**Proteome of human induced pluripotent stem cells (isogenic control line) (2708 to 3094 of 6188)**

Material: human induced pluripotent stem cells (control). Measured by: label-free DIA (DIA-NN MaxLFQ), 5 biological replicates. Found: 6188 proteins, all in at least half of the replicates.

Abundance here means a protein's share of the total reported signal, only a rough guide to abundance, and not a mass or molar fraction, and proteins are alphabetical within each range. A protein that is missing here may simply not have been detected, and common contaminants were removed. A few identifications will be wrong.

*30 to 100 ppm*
Acetoacetyl-CoA synthetase (AACS); Angio-associated migratory cell protein (AAMP); ATP-binding cassette sub-family B member 6 (ABCB6); Arf-GAP with coiled-coil, ANK repeat and PH domain-containing protein 2 (ACAP2); Disintegrin and metalloproteinase domain-containing protein 17 (ADAM17); Adhesion G protein-coupled receptor L2 (ADGRL2); Acireductone dioxygenase (ADI1); Acylglycerol kinase, mitochondrial (AGK); Protein argonaute-1 (AGO1); 1-acyl-sn-glycerol-3-phosphate acyltransferase delta (AGPAT4); Agrin (AGRN); Protein ELYS (AHCTF1); Adenosylhomocysteinase 3 (AHCYL2).
A-kinase anchor protein 9 (AKAP9); Proline-rich AKT1 substrate 1 (AKT1S1); Nucleic acid dioxygenase ALKBH1 (ALKBH1); Centrosome-associated protein ALMS1 (ALMS1); Ankyrin repeat domain-containing protein 40 (ANKRD40); Rho guanine nucleotide exchange factor 16 (ARHGEF16); ADP-ribosylation factor-like protein 2 (ARL2); PRA1 family protein 3 (ARL6IP5); ADP-ribosylation factor-like protein 8A (ARL8A); Arylsulfatase A (ARSA); Activating transcription factor 7-interacting protein 1 (ATF7IP); Autophagy-related protein 9A (ATG9A); Phospholipid-transporting ATPase IH (ATP11A).
ATP synthase F(0) complex subunit k, mitochondrial (ATP5MK); V-type proton ATPase subunit F (ATP6V1F); Ataxin-2 (ATXN2); Beta-1,4-glucuronyltransferase 1 (B4GAT1); BPTF-associated chromatin complex component 1 (BACC1); BAG family molecular chaperone regulator 3 (BAG3); BAR/IMD domain-containing adapter protein 2-like 1 (BAIAP2L1); Biorientation of chromosomes in cell division protein 1 (BOD1); Biorientation of chromosomes in cell division protein 1-like 1 (BOD1L1); Ribosome biogenesis protein BOP1 (BOP1); 3'(2'),5'-bisphosphate nucleotidase 1 (BPNT1); BRI3-binding protein (BRI3BP); Protein BUD31 homolog (BUD31).
C1GALT1-specific chaperone 1 (C1GALT1C1); UPF0598 protein C8orf82 (C8orf82); Calcium/calmodulin-dependent protein kinase type II subunit delta (CAMK2D); Calmodulin-regulated spectrin-associated protein 3 (CAMSAP3); Probable cysteine--tRNA ligase, mitochondrial (CARS2); E3 ubiquitin-protein ligase Hakai (CBLL1); Chromobox protein homolog 1 (CBX1); Coiled-coil domain-containing protein 86 (CCDC86); Copper chaperone for superoxide dismutase (CCS); CD276 antigen (CD276); CDC42 small effector protein 1 (CDC42SE1); Cyclin-dependent kinase 2 (CDK2); Centrosomal protein of 170 kDa (CEP170).
Centrosomal protein of 85 kDa (CEP85); Coiled-coil-helix-coiled-coil-helix domain-containing protein 5 (CHCHD5); MICOS complex subunit MIC25 (CHCHD6); Chondroitin sulfate synthase 2 (CHPF); Carbohydrate sulfotransferase 14 (CHST14); CLIP-associating protein 1 (CLASP1); CLIP-associating protein 2 (CLASP2); Mitochondrial disaggregase (CLPB); Clathrin light chain B (CLTB); N-acylneuraminate cytidylyltransferase (CMAS); Cytochrome c oxidase assembly factor 4 homolog, mitochondrial (COA4); Cytochrome c oxidase assembly factor 6 homolog (COA6); Conserved oligomeric Golgi complex subunit 4 (COG4).
NADPH-dependent 3-demethoxyubiquinone 3-hydroxylase, mitochondrial (COQ7); Cytochrome c oxidase subunit 7C, mitochondrial (COX7C); Catenin alpha-2 (CTNNA2); Cathepsin L2 (CTSV); CWF19-like protein 1 (CWF19L1); Death-associated protein kinase 1 (DAPK1); Lipoamide acyltransferase component of branched-chain alpha-keto acid dehydrogenase complex, mitochondrial (DBT); mRNA-decapping enzyme 1A (DCP1A); Probable ATP-dependent RNA helicase DDX10 (DDX10); ATP-dependent DNA helicase DDX31 (DDX31); Density-regulated protein (DENR); Dehydrodolichyl diphosphate synthase complex subunit DHDDS (DHDDS); Dehydrogenase/reductase SDR family member 7B (DHRS7B).
Pre-mRNA-splicing factor ATP-dependent RNA helicase DHX16 (DHX16); Putative ATP-dependent RNA helicase DHX57 (DHX57); Divergent protein kinase domain 1B (DIPK1B); DnaJ homolog subfamily B member 12 (DNAJB12); Mitochondrial import inner membrane translocase subunit TIM14 (DNAJC19); Dedicator of cytokinesis protein 7 (DOCK7); Dystonin (DST); Cytoplasmic dynein 1 intermediate chain 2 (DYNC1I2); Dysferlin (DYSF); Interferon-induced, double-stranded RNA-activated protein kinase (EIF2AK2); ELMO domain-containing protein 2 (ELMOD2); Elongator complex protein 1 (ELP1); Elongator complex protein 2 (ELP2).
Ephrin type-A receptor 2 (EPHA2); GTPase Era, mitochondrial (ERAL1); Endoplasmic reticulum aminopeptidase 1 (ERAP1); Endoplasmic reticulum-Golgi intermediate compartment protein 3 (ERGIC3); Exocyst complex component 2 (EXOC2); Exocyst complex component 4 (EXOC4); Exocyst complex component 6B (EXOC6B); Exocyst complex component 7 (EXOC7); Exosome complex component CSL4 (EXOSC1); Exosome complex component RRP4 (EXOSC2); Exosome complex component RRP45 (EXOSC9); Exostosin-2 (EXT2); Exostosin-like 2 (EXTL2).
Ferredoxin-2, mitochondrial (FDX2); Pre-mRNA 3'-end-processing factor FIP1 (FIP1L1); FAD synthase (FLAD1); Filamin-C (FLNC); Vascular endothelial growth factor receptor 1 (FLT1); Forkhead box protein P1 (FOXP1); FRAS1-related extracellular matrix protein 2 (FREM2); pre-rRNA 2'-O-ribose RNA methyltransferase FTSJ3 (FTSJ3); FUN14 domain-containing protein 2 (FUNDC2); Cyclin-G-associated kinase (GAK); Galactokinase (GALK1); Gigaxonin (GAN); GDP-L-fucose synthase (GFUS).
Gamma-glutamylcyclotransferase (GGCT); Vitamin K-dependent gamma-carboxylase (GGCX); DNA replication complex GINS protein PSF2 (GINS2); DNA replication complex GINS protein SLD5 (GINS4); Glyoxalase domain-containing protein 4 (GLOD4); Ganglioside GM2 activator (GM2A); GMP reductase 2 (GMPR2); Guanine nucleotide-binding protein G(q) subunit alpha (GNAQ); Guanine nucleotide-binding protein-like 3-like protein (GNL3L); Golgin subfamily A member 5 (GOLGA5); G patch domain-containing protein 4 (GPATCH4); Protein GPR107 (GPR107); Glutathione peroxidase 7 (GPX7).
Growth factor receptor-bound protein 7 (GRB7); G protein-coupled receptor kinase 6 (GRK6); GrpE protein homolog 2, mitochondrial (GRPEL2); Glutamate-rich WD repeat-containing protein 1 (GRWD1); General transcription factor IIF subunit 2 (GTF2F2); GTP-binding protein 1 (GTPBP1); Translation factor GUF1, mitochondrial (GUF1); HAUS augmin-like complex subunit 8 (HAUS8); Histone deacetylase 7 (HDAC7); HEAT repeat-containing protein 3 (HEATR3); Hypoxia-inducible factor 1-alpha inhibitor (HIF1AN); Protein Hikeshi (HIKESHI); Huntingtin-interacting protein 1 (HIP1).
High mobility group protein HMG-I/HMG-Y (HMGA1); Heterogeneous nuclear ribonucleoprotein H3 (HNRNPH3); Heterochromatin protein 1-binding protein 3 (HP1BP3); Immunoglobulin superfamily member 8 (IGSF8); Integrin-linked kinase-associated serine/threonine phosphatase 2C (ILKAP); Integrator complex subunit 11 (INTS11); Protein jagunal homolog 1 (JAGN1); Keratinocyte differentiation factor 1 (KDF1); Uncharacterized protein KIAA2013 (KIAA2013); Chromosome-associated kinesin KIF4A (KIF4A); DNA/RNA-binding protein KIN17 (KIN); Mast/stem cell growth factor receptor Kit (KIT); Kelch-like protein 9 (KLHL9).
Killer cell lectin-like receptor subfamily G member 2 (KLRG2); Kinetochore-associated protein 1 (KNTC1); Ladinin-1 (LAD1); Lysosome-associated membrane glycoprotein 2 (LAMP2); Ragulator complex protein LAMTOR4 (LAMTOR4); La-related protein 4B (LARP4B); Tyrosine-protein kinase Lck (LCK); Low-density lipoprotein receptor (LDLR); Left-right determination factor 2 (LEFTY2); Lipase maturation factor 2 (LMF2); U6 snRNA-associated Sm-like protein LSm3 (LSM3); Tyrosine-protein kinase Lyn (LYN); Microtubule-associated protein 1 light chain 3 beta 2 (MAP1LC3B2/MAP1LC3B).
Ensconsin (MAP7); Mitogen-activated protein kinase 14 (MAPK14); Microtubule-associated protein RP/EB family member 2 (MAPRE2); Mitochondrial antiviral-signaling protein (MAVS); Methylcrotonoyl-CoA carboxylase subunit alpha, mitochondrial (MCCC1); Induced myeloid leukemia cell differentiation protein Mcl-1 (MCL1); Germinal-center associated nuclear protein (MCM3AP); Mitochondrial calcium uniporter regulator 1 (MCUR1); MTOR-associated protein MEAK7 (MEAK7); Tyrosine-protein kinase Mer (MERTK); tRNA N(3)-cytidine methyltransferase METTL2B (METTL2B); ATPase MORC2 (MORC2); Mortality factor 4-like protein 1 (MORF4L1).
Multiple PDZ domain protein (MPDZ); 55 kDa erythrocyte membrane protein (MPP1); Myosin phosphatase Rho-interacting protein (MPRIP); rRNA methyltransferase 1, mitochondrial (MRM1); Methylsterol monooxygenase 1 (MSMO1); Mitochondrial amidoxime reducing component 2 (MTARC2); Mitochondrial fission regulator 1-like (MTFR1L); Translation initiation factor IF-2, mitochondrial (MTIF2); Myotubularin-related protein 12 (MTMR12); 5-taurinomethyluridine-[tRNA] synthase subunit MTO1, mitochondrial (MTO1); Unconventional myosin-XVIIIa (MYO18A); Unconventional myosin-XIX (MYO19); Unconventional myosin-Ie (MYO1E).
Nucleus accumbens-associated protein 1 (NACC1); NAD kinase 2, mitochondrial (NADK2); NEDD8-activating enzyme E1 regulatory subunit (NAE1); Alpha-N-acetylgalactosaminidase (NAGA); Nicastrin (NCSTN); Complex I intermediate-associated protein 30, mitochondrial (NDUFAF1); NADH dehydrogenase [ubiquinone] iron-sulfur protein 7, mitochondrial (NDUFS7); NFU1 iron-sulfur cluster scaffold homolog, mitochondrial (NFU1); H/ACA ribonucleoprotein complex subunit 2 (NHP2); NIF3-like protein 1 (NIF3L1); Nipped-B-like protein (NIPBL); Deaminated glutathione amidase (NIT1); 60S ribosomal export protein NMD3 (NMD3).
U3 small nucleolar RNA-associated protein NOL7 (NOL7); Nucleolar protein 16 (NOP16); Nitric oxide synthase-interacting protein (NOSIP); Neurogenic locus notch homolog protein 2 (NOTCH2); Neurogenic locus notch homolog protein 3 (NOTCH3); Ribosyldihydronicotinamide dehydrogenase [quinone] (NQO2); Histone-lysine N-methyltransferase, H3 lysine-36 specific (NSD1); 5'(3')-deoxyribonucleotidase, cytosolic type (NT5C); Cytosolic purine 5'-nucleotidase (NT5C2); N-terminal Xaa-Pro-Lys N-methyltransferase 1 (NTMT1); NudC domain-containing protein 2 (NUDCD2); Protein odr-4 homolog (ODR4); Protein O-GlcNAcase (OGA).
Origin recognition complex subunit 4 (ORC4); Oxysterol-binding protein-related protein 9 (OSBPL9); tRNA N6-adenosine threonylcarbamoyltransferase (OSGEP); Deubiquitinase OTUD6B (OTUD6B); Protein kinase C and casein kinase substrate in neurons protein 3 (PACSIN3); Serine/threonine-protein kinase PAK 1 (PAK1); PALM2-AKAP2 fusion protein (PALM2AKAP2); Mitochondrial import inner membrane translocase subunit TIM16 (PAM16); Partitioning defective 3 homolog (PARD3); Protein polybromo-1 (PBRM1); Pre-B-cell leukemia transcription factor-interacting protein 1 (PBXIP1); Choline-phosphate cytidylyltransferase A (PCYT1A); Ethanolamine-phosphate cytidylyltransferase (PCYT2).
Programmed cell death protein 2-like (PDCD2L); All trans-polyprenyl-diphosphate synthase PDSS2 (PDSS2); Pyridoxal kinase (PDXK); ATP-dependent 6-phosphofructokinase, liver type (PFKL); Phosphoacetylglucosamine mutase (PGM3); PHD finger protein 3 (PHF3); GPI ethanolamine phosphate transferase 3, catalytic subunit (PIGO); GPI-anchor transamidase component PIGT (PIGT); Phosphatidylserine decarboxylase proenzyme, mitochondrial (PISD); PITH domain-containing protein 1 (PITHD1); Phospholipase B-like 1 (PLBD1); 1-phosphatidylinositol 4,5-bisphosphate phosphodiesterase gamma-1 (PLCG1); Procollagen-lysine,2-oxoglutarate 5-dioxygenase 2 (PLOD2).
Plexin-A1 (PLXNA1); Plexin-B2 (PLXNB2); Phorbol-12-myristate-13-acetate-induced protein 1 (PMAIP1); Patatin-like phospholipase domain-containing protein 6 (PNPLA6); Pogo transposable element with ZNF domain (POGZ); DNA polymerase beta (POLB); Periphilin-1 (PPHLN1); Nuclear inhibitor of protein phosphatase 1 (PPP1R8); Serine/threonine-protein phosphatase 2A 56 kDa regulatory subunit alpha isoform (PPP2R5A); Serine/threonine-protein phosphatase 2B catalytic subunit beta isoform (PPP3CB); Serine/threonine-protein phosphatase 4 regulatory subunit 2 (PPP4R2); Proline-rich protein PRCC (PRCC); Prolyl endopeptidase-like (PREPL).
Interferon-inducible double-stranded RNA-dependent protein kinase activator A (PRKRA); Proline-rich protein 12 (PRR12); Protein PRRC2B (PRRC2B); Peroxiredoxin-like 2A (PRXL2A); Proteasome assembly chaperone 1 (PSMG1); Protein tyrosine phosphatase type IVA 1 (PTP4A1); Tyrosine-protein phosphatase non-receptor type 11 (PTPN11); Tyrosine-protein phosphatase non-receptor type 12 (PTPN12); Tyrosine-protein phosphatase non-receptor type 14 (PTPN14); Pumilio homolog 2 (PUM2); Transcriptional regulator protein Pur-beta (PURB); Pseudouridylate synthase 7 homolog (PUS7); Paxillin (PXN).
Queuine tRNA-ribosyltransferase accessory subunit 2 (QTRT2); Rab11 family-interacting protein 1 (RAB11FIP1); Ras-related protein Rab-33B (RAB33B); Ras-related protein Rab-6B (RAB6B); Ras-related protein Rab-9A (RAB9A); Ankycorbin (RAI14); Ras-related protein Ral-B (RALB); RNA-binding protein 15 (RBM15); RNA-binding protein 27 (RBM27); RNA-binding protein 42 (RBM42); Recombining binding protein suppressor of hairless (RBPJ); RNA 3'-terminal phosphate cyclase-like protein (RCL1); Reticulocalbin-3 (RCN3).
Receptor expression-enhancing protein 6 (REEP6); 2-iminobutanoate/2-iminopropanoate deaminase (RIDA); Antiviral innate immune response receptor RIG-I (RIGI); E3 ubiquitin ligase RNF121 (RNF121); Ribulose-phosphate 3-epimerase (RPE); Ribosomal protein uL30-like (RPL7L1); Pseudouridylate synthase RPUSD4, mitochondrial (RPUSD4); Ribosomal RNA-processing protein 8 (RRP8); Rhotekin (RTKN); NAD(P)H oxidoreductase RTN4IP1, mitochondrial (RTN4IP1); Protein CBFA2T1 (RUNX1T1); Deoxynucleoside triphosphate triphosphohydrolase SAMHD1 (SAMHD1); Sterol regulatory element-binding protein cleavage-activating protein (SCAP).
Syndecan-2 (SDC2); Stromal cell-derived factor 2 (SDF2); Protein sel-1 homolog 1 (SEL1L); Septin-6 (SEPTIN6); Septin-8 (SEPTIN8); Glia-derived nexin (SERPINE2); Sigma non-opioid intracellular receptor 1 (SIGMAR1); NAD-dependent protein deacetylase sirtuin-1 (SIRT1); Superkiller complex protein 2 (SKIC2); Mitochondrial dicarboxylate carrier (SLC25A10); Mitochondrial thiamine pyrophosphate carrier (SLC25A19); Long-chain fatty acid transport protein 2 (SLC27A2); Long-chain fatty acid transport protein 4 (SLC27A4).
Sodium- and chloride-dependent taurine transporter (SLC6A6); Acid sphingomyelinase-like phosphodiesterase 3b (SMPDL3B); Beta-1-syntrophin (SNTB1); SNW domain-containing protein 1 (SNW1); Sorting nexin-1 (SNX1); Sorting nexin-6 (SNX6); Sorting nexin-9 (SNX9); Transcription factor SOX-15 (SOX15); Cytospin-A (SPECC1L); Spindlin-1 (SPIN1); Signal peptide peptidase-like 2A (SPPL2A); Proto-oncogene tyrosine-protein kinase Src (SRC); Serine/arginine repetitive matrix protein 1 (SRRM1).
Protein SSXT (SS18); RNA polymerase II subunit A C-terminal domain phosphatase SSU72 (SSU72); Syntaxin-8 (STX8); Syntaxin-binding protein 1 (STXBP1); Nesprin-2 (SYNE2); Transcription initiation factor TFIID subunit 5 (TAF5); Tax1-binding protein 1 (TAX1BP1); F-box-like/WD repeat-containing protein TBL1XR1 (TBL1XR1); Transducin beta-like protein 3 (TBL3); Transcription elongation factor A protein-like 8 (TCEAL8); Ribosome quality control complex subunit TCF25 (TCF25); Tudor domain-containing protein 3 (TDRD3); Testin (TES).
TGF-beta receptor type-1 (TGFBR1); Threonine synthase-like 1 (THNSL1); tRNA (guanine(6)-N(2))-methyltransferase THUMP3 (THUMPD3); Thymocyte nuclear protein 1 (THYN1); Mitochondrial import inner membrane translocase subunit Tim23 (TIMM23); Transmembrane protein 120B (TMEM120B); Transmembrane protein 87A (TMEM87A); Proton-transporting V-type ATPase complex assembly regulator TMEM9 (TMEM9); Transmembrane protease serine 13 (TMPRSS13); Thymosin beta-10 (TMSB10); TRAF2 and NCK-interacting protein kinase (TNIK); Target of Myb1 membrane trafficking protein (TOM1); Torsin-1A (TOR1A).
Tumor protein D52 (TPD52); Translocating chain-associated membrane protein 1 (TRAM1); E3 ubiquitin/ISG15 ligase TRIM25 (TRIM25); Ubiquitin-like modifier-activating enzyme 6 (UBA6); Ubiquitin-protein ligase E3A (UBE3A); Nucleolar transcription factor 1 (UBTF); Ubiquitin carboxyl-terminal hydrolase isozyme L3 (UCHL3); Ubiquitin carboxyl-terminal hydrolase isozyme L5 (UCHL5); Ubiquitin recognition factor in ER-associated degradation protein 1 (UFD1); Ceramide glucosyltransferase (UGCG); Regulator of nonsense transcripts 2 (UPF2); Ubiquitin carboxyl-terminal hydrolase 15 (USP15); Ubiquitin carboxyl-terminal hydrolase 22 (USP22).
Something about silencing protein 10 (UTP3); Vacuolar protein sorting-associated protein 11 homolog (VPS11); Intermembrane lipid transfer protein VPS13A (VPS13A); Vacuolar protein sorting-associated protein 4A (VPS4A); Serine/threonine-protein kinase VRK2 (VRK2); Visinin-like protein 1 (VSNL1); Actin-binding protein WASF1 (WASF1); WASH complex subunit 2A (WASHC2A); WASH complex subunit 5 (WASHC5); WD repeat-containing protein 44 (WDR44); WD repeat-containing protein 48 (WDR48); Pre-mRNA-splicing factor SYF1 (XAB2); Exportin-7 (XPO7).
Xyloside xylosyltransferase 1 (XXYLT1); Protein YIPF3 (YIPF3); Protein YIPF4 (YIPF4); YTH domain-containing protein 1 (YTHDC1); Zinc finger CCHC domain-containing protein 3 (ZCCHC3); Palmitoyltransferase ZDHHC5 (ZDHHC5); E3 ubiquitin-protein ligase ZNF598 (ZNF598); Zinc finger protein 770 (ZNF770); Zinc finger protein 773 (ZNF773); Zinc finger protein 878 (ZNF878).